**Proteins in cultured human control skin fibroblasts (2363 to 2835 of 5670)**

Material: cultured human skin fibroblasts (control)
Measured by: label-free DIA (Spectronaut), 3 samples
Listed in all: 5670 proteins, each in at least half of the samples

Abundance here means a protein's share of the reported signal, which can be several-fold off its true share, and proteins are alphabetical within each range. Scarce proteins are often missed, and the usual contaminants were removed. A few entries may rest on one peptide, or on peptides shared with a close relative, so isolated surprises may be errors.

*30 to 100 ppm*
Gene,Protein name
ACVR1,Activin receptor type-1
ADPGK,ADP-dependent glucokinase
AGL,Glycogen debranching enzyme
AHSA1,Activator of 90 kDa heat shock protein ATPase homolog 1
AKAP12,A-kinase anchor protein 12
AMPD2,AMP deaminase 2
ANAPC2,Anaphase-promoting complex subunit 2
ANTXR2,Anthrax toxin receptor 2
ANXA3,Annexin A3
AP1S1,AP-1 complex subunit sigma-1A
AQR,RNA helicase aquarius
ARFGAP2,ADP-ribosylation factor GTPase-activating protein 2
ARFGEF1,Brefeldin A-inhibited guanine nucleotide-exchange protein 1
ARHGAP5,Rho GTPase-activating protein 5
ARHGEF6,Rho guanine nucleotide exchange factor 6
ARIH2,E3 ubiquitin-protein ligase ARIH2
ARL2BP,ADP-ribosylation factor-like protein 2-binding protein
ARMH3,Armadillo-like helical domain-containing protein 3
ASAH1,Acid ceramidase
ATP2B4,Plasma membrane calcium-transporting ATPase 4
ATP6V1A,V-type proton ATPase catalytic subunit A
BCAP29,B-cell receptor-associated protein 29
BLOC1S1,Biogenesis of lysosome-related organelles complex 1 subunit 1
BMS1,Ribosome biogenesis protein BMS1 homolog
BNIP2,BCL2/adenovirus E1B 19 kDa protein-interacting protein 2
BTF3L4,Transcription factor BTF3 homolog 4
C11orf98,Uncharacterized protein C11orf98
C1GALT1,Glycoprotein-N-acetylgalactosamine 3-beta-galactosyltransferase 1
CCDC50,Coiled-coil domain-containing protein 50
CCDC80,Coiled-coil domain-containing protein 80
CD2BP2,CD2 antigen cytoplasmic tail-binding protein 2
CD55,Complement decay-accelerating factor
CDH2,Cadherin-2
CDK4,Cyclin-dependent kinase 4
CDK7,Cyclin-dependent kinase 7
CEBPB,CCAAT/enhancer-binding protein beta
CEP43,Centrosomal protein 43
CETN2,Centrin-2
CHUK,Inhibitor of nuclear factor kappa-B kinase subunit alpha
CLEC11A,C-type lectin domain family 11 member A
CLEC2B,C-type lectin domain family 2 member B
CNOT11,CCR4-NOT transcription complex subunit 11
CNST,Consortin
COG1,Conserved oligomeric Golgi complex subunit 1
COL14A1,Collagen alpha-1(XIV) chain
COL6A3,Collagen alpha-3(VI) chain
COMMD3,COMM domain-containing protein 3
COX7A2L,"Cytochrome c oxidase subunit 7A2-like, mitochondrial"
CPD,Carboxypeptidase D
CRNKL1,Crooked neck-like protein 1
CSTF1,Cleavage stimulation factor subunit 1
CSTF2,Cleavage stimulation factor subunit 2
CUL3,Cullin-3
CUL4A,Cullin-4A
CYBRD1,Plasma membrane ascorbate-dependent reductase CYBRD1
CYP1B1,Cytochrome P450 1B1
CYP51A1,Lanosterol 14-alpha demethylase
DCAF8,DDB1- and CUL4-associated factor 8
DDX41,Probable ATP-dependent RNA helicase DDX41
DERL1,Derlin-1
DES,Desmin
DNAJA1,DnaJ homolog subfamily A member 1
DNAJB1,DnaJ homolog subfamily B member 1
DOLPP1,Dolichyldiphosphatase 1
DPT,Dermatopontin
DST,Dystonin
DYNC1LI2,Cytoplasmic dynein 1 light intermediate chain 2
EIF4H,Eukaryotic translation initiation factor 4H
ELAC2,Zinc phosphodiesterase ELAC protein 2
ELOC,Elongin-C
ELP3,Elongator complex protein 3
EML1,Echinoderm microtubule-associated protein-like 1
ENO2,Gamma-enolase
EPB41L2,Band 4.1-like protein 2
ERGIC2,Endoplasmic reticulum-Golgi intermediate compartment protein 2
ETFDH,"Electron transfer flavoprotein-ubiquinone oxidoreductase, mitochondrial"
EXOSC1,Exosome complex component CSL4
EXOSC4,Exosome complex component RRP41
EXOSC7,Exosome complex component RRP42
FADS1,Acyl-CoA (8-3)-desaturase
FADS3,Fatty acid desaturase 3
FAF1,FAS-associated factor 1
FAM120C,Constitutive coactivator of PPAR-gamma-like protein 2
FBXL20,F-box/LRR-repeat protein 20
FMN2,Formin-2
FTSJ1,tRNA (cytidine(32)/guanosine(34)-2'-O)-methyltransferase
FZD2,Frizzled-2
GALNT7,N-acetylgalactosaminyltransferase 7
GATD3,"Glutamine amidotransferase-like class 1 domain-containing protein 3, mitochondrial"
GBP2,Guanylate-binding protein 2
GHITM,Growth hormone-inducible transmembrane protein
GLT8D2,Glycosyltransferase 8 domain-containing protein 2
GOLGA2,Golgin subfamily A member 2
GPKOW,G-patch domain and KOW motifs-containing protein
GPSM1,G-protein-signaling modulator 1
GTF2H2/GTF2H2C,General transcription factor IIH subunit 2
GTF2H4,General transcription factor IIH subunit 4
GTPBP4,GTP-binding protein 4
GYG1,Glycogenin-1
H1-4,Histone H1.4
HDAC1,Histone deacetylase 1
HEATR3,HEAT repeat-containing protein 3
HGS,Hepatocyte growth factor-regulated tyrosine kinase substrate
HIF1AN,Hypoxia-inducible factor 1-alpha inhibitor
HSPB7,Heat shock protein beta-7
HSPG2,Basement membrane-specific heparan sulfate proteoglycan core protein
HTT,Huntingtin
IAH1,Isoamyl acetate-hydrolyzing esterase 1 homolog
IDUA,Alpha-L-iduronidase
IFI35,Interferon-induced 35 kDa protein
IFT25,Intraflagellar transport protein 25 homolog
IMP3,U3 small nucleolar ribonucleoprotein protein IMP3
INPP1,Inositol polyphosphate 1-phosphatase
IPO8,Importin-8
IREB2,Iron-responsive element-binding protein 2
ISYNA1,Inositol-3-phosphate synthase 1
ITPR3,"Inositol 1,4,5-trisphosphate-gated calcium channel ITPR3"
JAGN1,Protein jagunal homolog 1
JMJD6,Bifunctional arginine demethylase and lysyl-hydroxylase JMJD6
KATNAL1,Katanin p60 ATPase-containing subunit A-like 1
KIF13A,Kinesin-like protein KIF13A
LARP7,La-related protein 7
LGALS8,Galectin-8
LITAF,Lipopolysaccharide-induced tumor necrosis factor-alpha factor
LPCAT1,Lysophosphatidylcholine acyltransferase 1
LRCH1,Leucine-rich repeat and calponin homology domain-containing protein 1
LRRC8A,Volume-regulated anion channel subunit LRRC8A
LRRN4CL,LRRN4 C-terminal-like protein
LYRM4,LYR motif-containing protein 4
MACO1,Macoilin
MAN1A2,"Mannosyl-oligosaccharide 1,2-alpha-mannosidase IB"
MAN2C1,Alpha-mannosidase 2C1
MANBA,Beta-mannosidase
MAP4K5,Mitogen-activated protein kinase kinase kinase kinase 5
MCRIP1,Mapk-regulated corepressor-interacting protein 1
ME2,"NAD-dependent malic enzyme, mitochondrial"
MECP2,Methyl-CpG-binding protein 2
MFSD5,Molybdate-anion transporter
MGMT,Methylated-DNA--protein-cysteine methyltransferase
MIEN1,Migration and invasion enhancer 1
MMP1,Interstitial collagenase
MOV10,Helicase MOV-10
MRPL1,Large ribosomal subunit protein uL1m
MRPL24,Large ribosomal subunit protein uL24m
MRPL4,Large ribosomal subunit protein uL4m
MRPL40,Large ribosomal subunit protein mL40
MRPL43,Large ribosomal subunit protein mL43
MRPL58,Large ribosomal subunit protein mL62
MRPS22,Small ribosomal subunit protein mS22
MRPS26,Small ribosomal subunit protein mS26
MRPS31,Small ribosomal subunit protein mS31
MRPS5,Small ribosomal subunit protein uS5m
MRPS9,Small ribosomal subunit protein uS9m
MT-ND2,NADH-ubiquinone oxidoreductase chain 2
MTMR6,"Phosphatidylinositol-3,5-bisphosphate 3-phosphatase MTMR6"
MTPN,Myotrophin
MTX2,Metaxin-2
MXRA5,Matrix-remodeling-associated protein 5
MYCBP2,E3 ubiquitin-protein ligase MYCBP2
NARS2,Asparaginyl-tRNA synthetase
NAT14,Probable N-acetyltransferase 14
NCAM1,Neural cell adhesion molecule 1
NCOA5,Nuclear receptor coactivator 5
NEXN,Nexilin
NFS1,Cysteine desulfurase
NHP2,H/ACA ribonucleoprotein complex subunit 2
NME7,Nucleoside diphosphate kinase homolog 7
NOP10,H/ACA ribonucleoprotein complex subunit 3
NOTCH2,Neurogenic locus notch homolog protein 2
NPTN,Neuroplastin
NRBP2,Nuclear receptor-binding protein 2
NSA2,Ribosome biogenesis protein NSA2 homolog
NT5C2,Cytosolic purine 5'-nucleotidase
NUB1,NEDD8 ultimate buster 1
NUFIP2,FMR1-interacting protein NUFIP2
NUP35,Nucleoporin NUP35
NUP43,Nucleoporin Nup43
NUP50,Nuclear pore complex protein Nup50
OGT,UDP-N-acetylglucosamine--peptide N-acetylglucosaminyltransferase 110 kDa subunit
OPA3,Optic atrophy 3 protein
OSTM1,Osteopetrosis-associated transmembrane protein 1
PALS2,Protein PALS2
PCBD1,Pterin-4-alpha-carbinolamine dehydratase
PCMT1,Protein-L-isoaspartate(D-aspartate) O-methyltransferase
PCYOX1L,Prenylcysteine oxidase 1-like
PDHX,"Pyruvate dehydrogenase protein X component, mitochondrial"
PEX3,Peroxisomal biogenesis factor 3
PFDN4,Prefoldin subunit 4
PFDN5,Prefoldin subunit 5
PHKA1,"Phosphorylase b kinase regulatory subunit alpha, skeletal muscle isoform"
PIGK,GPI-anchor transamidase
PIN4,Peptidyl-prolyl cis-trans isomerase NIMA-interacting 4
PMM1,Phosphomannomutase 1
POFUT1,GDP-fucose protein O-fucosyltransferase 1
POLR1D,DNA-directed RNA polymerases I and III subunit RPAC2
POLR2E,"DNA-directed RNA polymerases I, II, and III subunit RPABC1"
PPIE,Peptidyl-prolyl cis-trans isomerase E
PPIL4,Peptidyl-prolyl cis-trans isomerase-like 4
PPP1R10,Serine/threonine-protein phosphatase 1 regulatory subunit 10
PPP1R13L,RelA-associated inhibitor
PPP1R8,Nuclear inhibitor of protein phosphatase 1
PPT1,Palmitoyl-protein thioesterase 1
PRKG1,cGMP-dependent protein kinase 1
PRPF3,U4/U6 small nuclear ribonucleoprotein Prp3
PRPF38B,Pre-mRNA-splicing factor 38B
PRPS2,Ribose-phosphate pyrophosphokinase 2
PRRC1,Protein PRRC1
PRRX1,Paired mesoderm homeobox protein 1
PVR,Poliovirus receptor
PWP2,Periodic tryptophan protein 2 homolog
PYCARD,Apoptosis-associated speck-like protein containing a CARD
PYCR3,Pyrroline-5-carboxylate reductase 3
PYM1,Partner of Y14 and mago
QTRT1,Queuine tRNA-ribosyltransferase catalytic subunit 1
RAB24,Ras-related protein Rab-24
RAB4A,Ras-related protein Rab-4A
RAD50,DNA repair protein RAD50
RALBP1,RalA-binding protein 1
RAP2C,Ras-related protein Rap-2c
RBM42,RNA-binding protein 42
RGS10,Regulator of G-protein signaling 10
RIMOC1,RAB7A-interacting MON1-CCZ1 complex subunit 1
RLIG1,RNA ligase 1
RMC1,Regulator of MON1-CCZ1 complex
RMDN3,Regulator of microtubule dynamics protein 3
RNF185,E3 ubiquitin-protein ligase RNF185
ROMO1,Reactive oxygen species modulator 1
RPA2,Replication protein A 32 kDa subunit
RPA3,Replication protein A 14 kDa subunit
RPF1,Ribosome production factor 1
RPP25L,Ribonuclease P protein subunit p25-like protein
RPTOR,Regulatory-associated protein of mTOR
RUSF1,RUS family member 1
S100A16,Protein S100-A16
SBF1,Myotubularin-related protein 5
SCRN2,Secernin-2
SCYL1,N-terminal kinase-like protein
SELENOH,Selenoprotein H
SELENOT,Thioredoxin reductase-like selenoprotein T
SGPL1,Sphingosine-1-phosphate lyase 1
SGTB,Small glutamine-rich tetratricopeptide repeat-containing protein beta
SH2D4A,SH2 domain-containing protein 4A
SIAE,Sialate O-acetylesterase
SLC11A2,Natural resistance-associated macrophage protein 2
SLC25A24,Mitochondrial adenyl nucleotide antiporter SLC25A24
SLC27A1,Long-chain fatty acid transport protein 1
SLC30A1,Proton-coupled zinc antiporter SLC30A1
SLC34A3,Sodium-dependent phosphate transport protein 2C
SLC5A3,Sodium/myo-inositol cotransporter
SLC9A6,Sodium/hydrogen exchanger 6
SMAD4,Mothers against decapentaplegic homolog 4
SMDT1,"Essential MCU regulator, mitochondrial"
SMN1,Survival motor neuron protein
SMTN,Smoothelin
SNTB1,Beta-1-syntrophin
SPOCK1,Testican-1
SPRYD4,SPRY domain-containing protein 4
SRC,Proto-oncogene tyrosine-protein kinase Src
SRPK2,SRSF protein kinase 2
SSPN,Sarcospan
STAG2,Cohesin subunit SA-2
STARD5,StAR-related lipid transfer protein 5
STAU1,Double-stranded RNA-binding protein Staufen homolog 1
STBD1,Starch-binding domain-containing protein 1
STS,Steryl-sulfatase
SURF1,Surfeit locus protein 1
TBC1D15,TBC1 domain family member 15
TBC1D2B,TBC1 domain family member 2B
TBCA,Tubulin-specific chaperone A
TCF25,Ribosome quality control complex subunit TCF25
TIMM23,Mitochondrial import inner membrane translocase subunit Tim23
TIMP2,Metalloproteinase inhibitor 2
TMBIM6,Bax inhibitor 1
TMED4,Transmembrane emp24 domain-containing protein 4
TMEM120A,Transmembrane protein 120A
TMEM35B,Transmembrane protein 35B
TMEM63A,Mechanosensitive cation channel TMEM63A
TMOD2,Tropomodulin-2
TRAM2,Translocating chain-associated membrane protein 2
TRAPPC11,Trafficking protein particle complex subunit 11
TRAPPC12,Trafficking protein particle complex subunit 12
TSR2,Pre-rRNA-processing protein TSR2 homolog
UBE2O,(E3-independent) E2 ubiquitin-conjugating enzyme
UBQLN2,Ubiquilin-2
UBR1,E3 ubiquitin-protein ligase UBR1
UGCG,Ceramide glucosyltransferase
UNC5B,Netrin receptor UNC5B
UNG,Uracil-DNA glycosylase
UPF2,Regulator of nonsense transcripts 2
UXT,Protein UXT
VAT1L,Synaptic vesicle membrane protein VAT-1 homolog-like
VPS28,Vacuolar protein sorting-associated protein 28 homolog
VRK1,Serine/threonine-protein kinase VRK1
WDR55,WD repeat-containing protein 55
WNT5A,Protein Wnt-5a
XPO4,Exportin-4
XPO5,Exportin-5
XRCC1,DNA repair protein XRCC1
XXYLT1,Xyloside xylosyltransferase 1
YME1L1,ATP-dependent zinc metalloprotease YME1L1
ZFP36L1,mRNA decay activator protein ZFP36L1
ZNF622,Cytoplasmic 60S subunit biogenesis factor ZNF622

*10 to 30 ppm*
Symbol,Protein name
AAGAB,Alpha- and gamma-adaptin-binding protein p34
AAMP,Angio-associated migratory cell protein
ACYP1,Acylphosphatase-1
AGA,N(4)-(beta-N-acetylglucosaminyl)-L-asparaginase
AKR1C1,Aldo-keto reductase family 1 member C1
AKT3,RAC-gamma serine/threonine-protein kinase
ALG12,"Dol-P-Man:Man(7)GlcNAc(2)-PP-Dol alpha-1,6-mannosyltransferase"
ALG2,"Alpha-1,3/1,6-mannosyltransferase ALG2"
ALG6,"Dolichyl pyrophosphate Man9GlcNAc2 alpha-1,3-glucosyltransferase"
ALG9,"Alpha-1,2-mannosyltransferase ALG9"
ANAPC7,Anaphase-promoting complex subunit 7
ANTXR1,Anthrax toxin receptor 1
APBB1IP,Amyloid beta A4 precursor protein-binding family B member 1-interacting protein
ARHGAP29,Rho GTPase-activating protein 29
ARL15,ADP-ribosylation factor-like protein 15
ARMC1,Armadillo repeat-containing protein 1
ASCC1,Activating signal cointegrator 1 complex subunit 1
ATP9A,Probable phospholipid-transporting ATPase IIA
ATXN10,Ataxin-10
ATXN2,Ataxin-2
BAIAP2,BAR/IMD domain-containing adapter protein 2
BAZ1B,Tyrosine-protein kinase BAZ1B
BCCIP,BRCA2 and CDKN1A-interacting protein
BET1,BET1 homolog
BICC1,Protein bicaudal C homolog 1
C15orf40,UPF0235 protein C15orf40
CC2D1A,Coiled-coil and C2 domain-containing protein 1A
CCDC134,Coiled-coil domain-containing protein 134
CDC16,Cell division cycle protein 16 homolog
CEPT1,Choline/ethanolaminephosphotransferase 1
CMTM3,CKLF-like MARVEL transmembrane domain-containing protein 3
COG2,Conserved oligomeric Golgi complex subunit 2
COL11A1,Collagen alpha-1(XI) chain
CRIM1,Cysteine-rich motor neuron 1 protein
CRIP2,Cysteine-rich protein 2
CTTNBP2NL,CTTNBP2 N-terminal-like protein
DAB2,Disabled homolog 2
DHRS1,Dehydrogenase/reductase SDR family member 1
DHX16,Pre-mRNA-splicing factor ATP-dependent RNA helicase DHX16
DKC1,H/ACA ribonucleoprotein complex subunit DKC1
ELMO2,Engulfment and cell motility protein 2
EMC8,ER membrane protein complex subunit 8
ENY2,Transcription and mRNA export factor ENY2
FBLN1,Fibulin-1
FBXO30,F-box only protein 30
FITM2,Acyl-coenzyme A diphosphatase FITM2
GAK,Cyclin-G-associated kinase
GALT,Galactose-1-phosphate uridylyltransferase
GCDH,"Glutaryl-CoA dehydrogenase, mitochondrial"
GCLC,Glutamate--cysteine ligase catalytic subunit
GEMIN4,Gem-associated protein 4
GGCT,Gamma-glutamylcyclotransferase
GGT7,Glutathione hydrolase 7
GOLGA1,Golgin subfamily A member 1
GPN1,GPN-loop GTPase 1
GSR,"Glutathione reductase, mitochondrial"
GTF2F2,General transcription factor IIF subunit 2
H1-1,Histone H1.1
HDAC3,Histone deacetylase 3
HDAC6,Protein deacetylase HDAC6
HDDC2,5'-deoxynucleotidase HDDC2
HNRNPDL,Heterogeneous nuclear ribonucleoprotein D-like
HNRNPLL,Heterogeneous nuclear ribonucleoprotein L-like
IDH2,"Isocitrate dehydrogenase [NADP], mitochondrial"
IMP4,U3 small nucleolar ribonucleoprotein protein IMP4
INTS1,Integrator complex subunit 1
ISOC1,Isochorismatase domain-containing protein 1
KAZN,Kazrin
KTN1,Kinectin
LIN7C,Protein lin-7 homolog C
LRRFIP1,Leucine-rich repeat flightless-interacting protein 1
LSM1,U6 snRNA-associated Sm-like protein LSm1
LSM14A,Protein LSM14 homolog A
LTV1,Protein LTV1 homolog
MAIP1,"m-AAA protease-interacting protein 1, mitochondrial"
MAP3K4,Mitogen-activated protein kinase kinase kinase 4
MCCC1,"Methylcrotonoyl-CoA carboxylase subunit alpha, mitochondrial"
MEST,Mesoderm-specific transcript homolog protein
MINDY3,Ubiquitin carboxyl-terminal hydrolase MINDY-3
MOCS2,Molybdopterin synthase catalytic subunit
MRPL10,Large ribosomal subunit protein uL10m
MRPL28,Large ribosomal subunit protein bL28m
MRPL53,Large ribosomal subunit protein mL53
MRPS33,Small ribosomal subunit protein mS33
MT-ND4,NADH-ubiquinone oxidoreductase chain 4
MTMR2,"Phosphatidylinositol-3,5-bisphosphate 3-phosphatase MTMR2"
MTR,Methionine synthase
MXRA7,Matrix-remodeling-associated protein 7
NDFIP2,NEDD4 family-interacting protein 2
NDUFB6,NADH dehydrogenase [ubiquinone] 1 beta subcomplex subunit 6
NFYC,Nuclear transcription factor Y subunit gamma
NHERF1,Na(+)/H(+) exchange regulatory cofactor NHE-RF1
NMT2,Glycylpeptide N-tetradecanoyltransferase 2
NOL6,Nucleolar protein 6
NPM3,Nucleoplasmin-3
NUBP1,Cytosolic Fe-S cluster assembly factor NUBP1
NUP54,Nucleoporin p54
NUP58,Nucleoporin p58/p45
NXF1,Nuclear RNA export factor 1
OSTC,Oligosaccharyltransferase complex subunit OSTC
PAF1,RNA polymerase II-associated factor 1 homolog
PATL1,Protein PAT1 homolog 1
PDE6D,"Retinal rod rhodopsin-sensitive cGMP 3',5'-cyclic phosphodiesterase subunit delta"
PHC2,Polyhomeotic-like protein 2
PIH1D1,PIH1 domain-containing protein 1
PIP5K1C,Phosphatidylinositol 4-phosphate 5-kinase type-1 gamma
PKN1,Serine/threonine-protein kinase N1
PLEKHF1,Pleckstrin homology domain-containing family F member 1
PLGRKT,Plasminogen receptor (KT)
PLPP1,Phospholipid phosphatase 1
PNKP,Bifunctional polynucleotide phosphatase/kinase
POLD3,DNA polymerase delta subunit 3
POLE3,DNA polymerase epsilon subunit 3
POLR2L,"DNA-directed RNA polymerases I, II, and III subunit RPABC5"
POP1,Ribonucleases P/MRP protein subunit POP1
PPIG,Peptidyl-prolyl cis-trans isomerase G
PPP6R1,Serine/threonine-protein phosphatase 6 regulatory subunit 1
PPP6R3,Serine/threonine-protein phosphatase 6 regulatory subunit 3
PRKAB2,5'-AMP-activated protein kinase subunit beta-2
PRP4K,Serine/threonine-protein kinase PRP4 homolog
PRXL2C,Peroxiredoxin-like 2C
PSAT1,Phosphoserine aminotransferase
PSMD1,26S proteasome non-ATPase regulatory subunit 1
PTPN12,Tyrosine-protein phosphatase non-receptor type 12
PXK,PX domain-containing protein kinase-like protein
RABEP2,Rab GTPase-binding effector protein 2
RAD21,Double-strand-break repair protein rad21 homolog
RBM12B,RNA-binding protein 12B
RBM25,RNA-binding protein 25
RNF126,E3 ubiquitin-protein ligase RNF126
SEPSECS,O-phosphoseryl-tRNA(Sec) selenium transferase
SET,Protein SET
SF3A2,Splicing factor 3A subunit 2
SH3GLB2,Endophilin-B2
SHISA4,Protein shisa-4
SHPK,Sedoheptulokinase
SLC30A9,"Proton-coupled zinc antiporter SLC30A9, mitochondrial"
SLC35E1,Solute carrier family 35 member E1
SLC39A11,Zinc transporter ZIP11
SLC39A7,Zinc transporter SLC39A7
SMS,Spermine synthase
SNRNP40,U5 small nuclear ribonucleoprotein 40 kDa protein
SNX15,Sorting nexin-15
SPHK1,Sphingosine kinase 1
STX2,Syntaxin-2
SURF6,Surfeit locus protein 6
TARBP1,tRNA (guanosine(18)-2'-O)-methyltransferase TARBP1
TBC1D10B,TBC1 domain family member 10B
TBC1D24,TBC1 domain family member 24
TBRG4,FAST kinase domain-containing protein 4
TGFBR2,TGF-beta receptor type-2
THOC2,THO complex subunit 2
THTPA,Thiamine-triphosphatase
TIAL1,Nucleolysin TIAR
TMT1A,Thiol S-methyltransferase TMT1A
TP53I11,Tumor protein p53-inducible protein 11
TRIM16,Tripartite motif-containing protein 16
TRIM2,Tripartite motif-containing protein 2
TRIM4,E3 ubiquitin-protein ligase TRIM4
TSC22D2,TSC22 domain family protein 2
TSPAN14,Tetraspanin-14
UACA,Uveal autoantigen with coiled-coil domains and ankyrin repeats
UBP1,Upstream-binding protein 1
VAPB,Vesicle-associated membrane protein-associated protein B/C
VMA21,Vacuolar ATPase assembly integral membrane protein VMA21
WARS1,"Tryptophan--tRNA ligase, cytoplasmic"
YIPF6,Protein YIPF6
YPEL5,Protein yippee-like 5
YWHAB,14-3-3 protein beta/alpha
ZC3H7B,Zinc finger CCCH domain-containing protein 7B
ZFYVE1,Zinc finger FYVE domain-containing protein 1